Title: Protein content of human iPSC-derived microglia-like cells (rows 1–257 of 3088)

Human induced pluripotent stem cells were differentiated into microglia-like cells (iMGLs). The protocol passes through embryoid bodies and hematopoietic progenitors, and the cells are then matured with IL-34, M-CSF, TGF-beta, CX3CL1 and CD200. These untreated cells were the controls in a comparison of how human and mouse microglia change their metabolism after stimulation of the TLR4 receptor with LPS.

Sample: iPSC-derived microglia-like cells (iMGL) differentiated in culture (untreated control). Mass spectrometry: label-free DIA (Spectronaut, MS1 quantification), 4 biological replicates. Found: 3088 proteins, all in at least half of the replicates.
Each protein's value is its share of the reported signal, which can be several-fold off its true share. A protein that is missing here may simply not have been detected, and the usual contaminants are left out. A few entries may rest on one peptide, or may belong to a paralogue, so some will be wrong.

Rank,Gene,Protein name,Abundance (%)
1,ACTB/ACTG1,"Actin, cytoplasmic 1",11
2,CTSB,Cathepsin B,1.6
3,EEF1A1/EEF1A1P5,Elongation factor 1-alpha 1,1.4
4,PKM,Pyruvate kinase PKM,1.1
5,PGK1,Phosphoglycerate kinase 1,1
6,PFN1,Profilin-1,0.99
7,CTSD,Cathepsin D,0.94
8,PPIA,Peptidyl-prolyl cis-trans isomerase A,0.92
9,VIM,Vimentin,0.88
10,FUCA1,Tissue alpha-L-fucosidase,0.74
11,ANXA5,Annexin A5,0.73
12,RDX,Radixin,0.7
13,ATP5F1B,"ATP synthase F(1) complex subunit beta, mitochondrial",0.59
14,LCP1,Plastin-2,0.57
15,SLC25A6,ADP/ATP translocase 3,0.55
16,ARPC4,Actin-related protein 2/3 complex subunit 4,0.55
17,CTSZ,Cathepsin Z,0.53
18,RAB15,Ras-related protein Rab-15,0.53
19,IDH1,Isocitrate dehydrogenase [NADP] cytoplasmic,0.53
20,GSN,Gelsolin,0.52
21,LDHA,L-lactate dehydrogenase A chain,0.5
22,HSP90AB1,Heat shock protein HSP 90-beta,0.49
23,ANXA2,Annexin A2,0.48
24,FTL,Ferritin light chain,0.48
25,CSTB,Cystatin-B,0.46
26,IDH2,"Isocitrate dehydrogenase [NADP], mitochondrial",0.44
27,GPX1,Glutathione peroxidase 1,0.42
28,TPI1,Triosephosphate isomerase,0.42
29,PGD,"6-phosphogluconate dehydrogenase, decarboxylating",0.42
30,ATP5F1A,"ATP synthase F(1) complex subunit alpha, mitochondrial",0.4
31,CFL1,Cofilin-1,0.4
32,HSPA8,Heat shock cognate 71 kDa protein,0.39
33,LDHB,L-lactate dehydrogenase B chain,0.37
34,HSP90AA1,Heat shock protein HSP 90-alpha,0.35
35,RAP1A,Ras-related protein Rap-1A,0.34
36,CAP1,Adenylyl cyclase-associated protein 1,0.34
37,VDAC1,Non-selective voltage-gated ion channel VDAC1,0.32
38,ACTR3,Actin-related protein 3,0.32
39,RAB7A,Ras-related protein Rab-7a,0.32
40,CORO1A,Coronin-1A,0.31
41,PRDX1,Peroxiredoxin-1,0.3
42,RAB5A,Ras-related protein Rab-5A,0.3
43,CTSS,Cathepsin S,0.3
44,TUBB,Tubulin beta chain,0.3
45,ENO1,Alpha-enolase,0.29
46,LGALS1,Galectin-1,0.29
47,YWHAB,14-3-3 protein beta/alpha,0.28
48,SOD2,"Superoxide dismutase [Mn], mitochondrial",0.28
49,LAP3,Cytosol aminopeptidase,0.28
50,ALOX5AP,Arachidonate 5-lipoxygenase-activating protein,0.28
51,MSN,Moesin,0.28
52,PPARD,Peroxisome proliferator-activated receptor delta,0.27
53,FSCN1,Fascin,0.26
54,FABP5,Fatty acid-binding protein 5,0.26
55,RAC2,Ras-related C3 botulinum toxin substrate 2,0.26
56,ASAH1,Acid ceramidase,0.26
57,CTSC,Dipeptidyl peptidase 1,0.26
58,HSPD1,"60 kDa heat shock protein, mitochondrial",0.24
59,FTH1,Ferritin heavy chain,0.24
60,ANXA1,Annexin A1,0.24
61,ARPC2,Actin-related protein 2/3 complex subunit 2,0.24
62,HSP90B1,Endoplasmin,0.23
63,TUBA1B,Tubulin alpha-1B chain,0.23
64,CAPZB,F-actin-capping protein subunit beta,0.23
65,WDR1,WD repeat-containing protein 1,0.22
66,GPNMB,Transmembrane glycoprotein NMB,0.22
67,GSTO1,Glutathione S-transferase omega-1,0.22
68,KCTD12,BTB/POZ domain-containing protein KCTD12,0.22
69,GLUD1,"Glutamate dehydrogenase 1, mitochondrial",0.21
70,CALR,Calreticulin,0.21
71,ARPC1B,Actin-related protein 2/3 complex subunit 1B,0.21
72,PDIA3,Protein disulfide-isomerase A3,0.21
73,ARHGDIB,Rho GDP-dissociation inhibitor 2,0.21
74,NAALAD2,N-acetylated-alpha-linked acidic dipeptidase 2,0.21
75,HEXB,Beta-hexosaminidase subunit beta,0.2
76,ACTR2,Actin-related protein 2,0.2
77,TPM4,Tropomyosin alpha-4 chain,0.19
78,CAPG,Macrophage-capping protein,0.19
79,CLTC,Clathrin heavy chain 1,0.19
80,CAPZA2,F-actin-capping protein subunit alpha-2,0.19
81,DPYSL2,Dihydropyrimidinase-related protein 2,0.19
82,GDI2,Rab GDP dissociation inhibitor beta,0.18
83,GAPDH,Glyceraldehyde-3-phosphate dehydrogenase,0.18
84,COTL1,Coactosin-like protein,0.18
85,RAN,GTP-binding nuclear protein Ran,0.18
86,TUBB4B,Tubulin beta-4B chain,0.18
87,RENBP,N-acylglucosamine 2-epimerase,0.17
88,AKR1B1,Aldo-keto reductase family 1 member B1,0.17
89,TKT,Transketolase,0.17
90,SQOR,"Sulfide:quinone oxidoreductase, mitochondrial",0.17
91,PRDX6,Peroxiredoxin-6,0.17
92,MDH2,"Malate dehydrogenase, mitochondrial",0.17
93,YWHAZ,14-3-3 protein zeta/delta,0.17
94,HSPE1,"10 kDa heat shock protein, mitochondrial",0.17
95,TPP1,Tripeptidyl-peptidase 1,0.17
96,GNPDA1,Glucosamine-6-phosphate deaminase 1,0.17
97,PGAM1,Phosphoglycerate mutase 1,0.17
98,IQGAP1,Ras GTPase-activating-like protein IQGAP1,0.17
99,ALDOA,Fructose-bisphosphate aldolase A,0.16
100,SLC25A24,Mitochondrial adenyl nucleotide antiporter SLC25A24,0.16
101,NME2,Nucleoside diphosphate kinase B,0.16
102,CNDP2,Cytosolic non-specific dipeptidase,0.16
103,VDAC2,Non-selective voltage-gated ion channel VDAC2,0.15
104,SLC25A3,Solute carrier family 25 member 3,0.15
105,TXN,Thioredoxin,0.15
106,TLN1,Talin-1,0.15
107,EEF2,Elongation factor 2,0.15
108,TYMP,Thymidine phosphorylase,0.15
109,DAPK1,Death-associated protein kinase 1,0.15
110,GNAI2,Guanine nucleotide-binding protein G(i) subunit alpha-2,0.15
111,MIF,Macrophage migration inhibitory factor,0.15
112,AHNAK2,Protein AHNAK2,0.15
113,SAMHD1,Deoxynucleoside triphosphate triphosphohydrolase SAMHD1,0.15
114,MDH1,"Malate dehydrogenase, cytoplasmic",0.14
115,ACTN1,Alpha-actinin-1,0.14
116,VCP,Transitional endoplasmic reticulum ATPase,0.14
117,LTA4H,Leukotriene A-4 hydrolase,0.13
118,HK1,Hexokinase-1,0.13
119,YWHAE,14-3-3 protein epsilon,0.13
120,IL1B,Interleukin-1 beta,0.13
121,H1-4/H1-3/H1-2,Histone H1.4,0.13
122,ERP29,Endoplasmic reticulum resident protein 29,0.13
123,RHOA,Transforming protein RhoA,0.13
124,ARF3/ARF1,ADP-ribosylation factor 3,0.13
125,CPVL,Probable serine carboxypeptidase CPVL,0.13
126,CS,"Citrate synthase, mitochondrial",0.13
127,P4HB,Protein disulfide-isomerase,0.13
128,GPI,Glucose-6-phosphate isomerase,0.12
129,HTATIP2,Protein HTATIP2,0.12
130,UBA1,Ubiquitin-like modifier-activating enzyme 1,0.12
131,GNB2,Guanine nucleotide-binding protein G(I)/G(S)/G(T) subunit beta-2,0.12
132,CDC42,Cell division control protein 42 homolog,0.12
133,INS,Insulin,0.12
134,TALDO1,Transaldolase,0.12
135,IQGAP2,Ras GTPase-activating-like protein IQGAP2,0.12
136,ANXA6,Annexin A6,0.11
137,HNRNPA2B1,Heterogeneous nuclear ribonucleoproteins A2/B1,0.11
138,FERMT3,Fermitin family homolog 3,0.11
139,VPS35,Vacuolar protein sorting-associated protein 35,0.11
140,RAB1A,Ras-related protein Rab-1A,0.11
141,ARPC3,Actin-related protein 2/3 complex subunit 3,0.11
142,RP2,Protein XRP2,0.11
143,ACO2,"Aconitate hydratase, mitochondrial",0.11
144,HM13,Signal peptide peptidase,0.11
145,ARPC5,Actin-related protein 2/3 complex subunit 5,0.11
146,PLEC,Plectin,0.11
147,HSD17B4,Peroxisomal multifunctional enzyme type 2,0.11
148,HADHA,"Trifunctional enzyme subunit alpha, mitochondrial",0.11
149,RPS20,Small ribosomal subunit protein uS10,0.11
150,SH3BGRL,Adapter SH3BGRL,0.11
151,RPS9,Small ribosomal subunit protein uS4,0.11
152,PHB2,Prohibitin-2,0.11
153,HEXA,Beta-hexosaminidase subunit alpha,0.11
154,PYGB,"Glycogen phosphorylase, brain form",0.1
155,S100A8,Protein S100-A8,0.1
156,PRDX3,"Thioredoxin-dependent peroxide reductase, mitochondrial",0.1
157,ACSL1,Long-chain-fatty-acid--CoA ligase 1,0.1
158,RTN4,Reticulon-4,0.1
159,HADHB,"Trifunctional enzyme subunit beta, mitochondrial",0.1
160,UBE2D3/UBE2D2,Ubiquitin-conjugating enzyme E2 D3,0.1
161,ARHGDIA,Rho GDP-dissociation inhibitor 1,0.098
162,LASP1,LIM and SH3 domain protein 1,0.097
163,GAA,Lysosomal alpha-glucosidase,0.095
164,RAB11B,Ras-related protein Rab-11B,0.095
165,SNX3,Sorting nexin-3,0.095
166,AHCY,Adenosylhomocysteinase,0.095
167,UQCRC1,"Cytochrome b-c1 complex subunit 1, mitochondrial",0.095
168,CANX,Calnexin,0.094
169,LGALS3,Galectin-3,0.092
170,EIF4A1,Eukaryotic initiation factor 4A-I,0.091
171,RAP2B,Ras-related protein Rap-2b,0.091
172,GM2A,Ganglioside GM2 activator,0.091
173,HSPA5,Endoplasmic reticulum chaperone BiP,0.091
174,RPS3,Small ribosomal subunit protein uS3,0.09
175,DNAH8,Dynein axonemal heavy chain 8,0.09
176,ANXA4,Annexin A4,0.089
177,TTYH3,Protein tweety homolog 3,0.089
178,CLIC1,Chloride intracellular channel protein 1,0.088
179,PCK2,"Phosphoenolpyruvate carboxykinase [GTP], mitochondrial",0.088
180,GSTP1,Glutathione S-transferase P,0.088
181,HSPA9,"Stress-70 protein, mitochondrial",0.088
182,RPSA,Small ribosomal subunit protein uS2,0.088
183,STIP1,Stress-induced-phosphoprotein 1,0.087
184,NAGK,N-acetyl-D-glucosamine kinase,0.087
185,EEF1G,Elongation factor 1-gamma,0.087
186,LMNA,Prelamin-A/C,0.086
187,PHB1,Prohibitin 1,0.086
188,RACK1,Small ribosomal subunit protein RACK1,0.085
189,PRDX2,Peroxiredoxin-2,0.085
190,ME2,"NAD-dependent malic enzyme, mitochondrial",0.085
191,MT-CO2,Cytochrome c oxidase subunit 2,0.085
192,PSME1,Proteasome activator complex subunit 1,0.085
193,CYBA,Cytochrome b-245 light chain,0.084
194,PTPN6,Tyrosine-protein phosphatase non-receptor type 6,0.084
195,CYBB,NADPH oxidase 2,0.084
196,ETFB,Electron transfer flavoprotein subunit beta,0.083
197,DBI,Acyl-CoA-binding protein,0.082
198,VAT1,Synaptic vesicle membrane protein VAT-1 homolog,0.082
199,NCL,Nucleolin,0.082
200,DRG2,Developmentally-regulated GTP-binding protein 2,0.082
201,GSR,"Glutathione reductase, mitochondrial",0.081
202,NPC2,NPC intracellular cholesterol transporter 2,0.08
203,G6PD,Glucose-6-phosphate 1-dehydrogenase,0.08
204,EEF1D,Elongation factor 1-delta,0.079
205,AKR1A1,Aldo-keto reductase family 1 member A1,0.079
206,NAMPT,Nicotinamide phosphoribosyltransferase,0.079
207,RAP1B,Ras-related protein Rap-1b,0.078
208,GOT2,"Aspartate aminotransferase, mitochondrial",0.078
209,RPS18,Small ribosomal subunit protein uS13,0.078
210,RTN3,Reticulon-3,0.078
211,CORO1B,Coronin-1B,0.077
212,PSMA7,Proteasome subunit alpha type-7,0.076
213,SSBP1,"Single-stranded DNA-binding protein, mitochondrial",0.076
214,FLNA,Filamin-A,0.075
215,S100A10,Protein S100-A10,0.075
216,GLA,Alpha-galactosidase A,0.075
217,ERP44,Endoplasmic reticulum resident protein 44,0.075
218,CCT8,T-complex protein 1 subunit theta,0.075
219,RPS4X,"Small ribosomal subunit protein eS4, X isoform",0.075
220,TUFM,"Elongation factor Tu, mitochondrial",0.075
221,ACAT1,"Acetyl-CoA acetyltransferase, mitochondrial",0.074
222,HNRNPK,Heterogeneous nuclear ribonucleoprotein K,0.074
223,RPL13,Large ribosomal subunit protein eL13,0.072
224,HNRNPA1,Heterogeneous nuclear ribonucleoprotein A1,0.072
225,NPL,N-acetylneuraminate lyase,0.072
226,HSD17B10,3-hydroxyacyl-CoA dehydrogenase type-2,0.071
227,S100A11,Protein S100-A11,0.071
228,ADH5,Alcohol dehydrogenase class-3,0.071
229,ACSL4,Long-chain-fatty-acid--CoA ligase 4,0.07
230,HNRNPC,Heterogeneous nuclear ribonucleoproteins C1/C2,0.07
231,HCLS1,Hematopoietic lineage cell-specific protein,0.07
232,ATP5PO,"ATP synthase peripheral stalk subunit OSCP, mitochondrial",0.069
233,BCAP31,B-cell receptor-associated protein 31,0.069
234,HSPB1,Heat shock protein beta-1,0.069
235,ATP6V1A,V-type proton ATPase catalytic subunit A,0.068
236,ATP6V0D1,V-type proton ATPase subunit d 1,0.068
237,RNPEP,Aminopeptidase B,0.068
238,MAPRE1,Microtubule-associated protein RP/EB family member 1,0.068
239,GANAB,Neutral alpha-glucosidase AB,0.068
240,CAPN1,Calpain-1 catalytic subunit,0.068
241,TPM3,Tropomyosin alpha-3 chain,0.068
242,EBP,"3-beta-hydroxysteroid-Delta(8),Delta(7)-isomerase",0.068
243,CALU,Calumenin,0.068
244,GRB2,Growth factor receptor-bound protein 2,0.067
245,ACLY,ATP-citrate synthase,0.067
246,SERPINB1,Leukocyte elastase inhibitor,0.067
247,PPIB,Peptidyl-prolyl cis-trans isomerase B,0.067
248,XRCC6,X-ray repair cross-complementing protein 6,0.067
249,MAN2B1,Lysosomal alpha-mannosidase,0.067
250,ETFA,"Electron transfer flavoprotein subunit alpha, mitochondrial",0.067
251,UBE2N,Ubiquitin-conjugating enzyme E2 N,0.067
252,MYH9,Myosin-9,0.067
253,SERPINB9,Serpin B9,0.066
254,PDHB,"Pyruvate dehydrogenase E1 component subunit beta, mitochondrial",0.066
255,CYC1,"Cytochrome c1, heme protein, mitochondrial",0.066
256,RPL7A,Large ribosomal subunit protein eL8,0.064
257,CCT6A,T-complex protein 1 subunit zeta,0.064

Lysosomal hydrolases such as cathepsins B, D, Z and S and alpha-L-fucosidase rank high, together with myeloid cytoskeletal proteins such as plastin-2 and coronin-1A, and the leukotriene pathway protein ALOX5AP. Glycolytic enzymes are well represented (PKM, PGK1, TPI1, ENO1, LDHA and LDHB), and both IDH1 and IDH2 are near the top. The replicates are independent differentiation experiments, not cells from separate donors. iPSC-derived microglia-like cells model but do not fully reproduce microglia from the brain.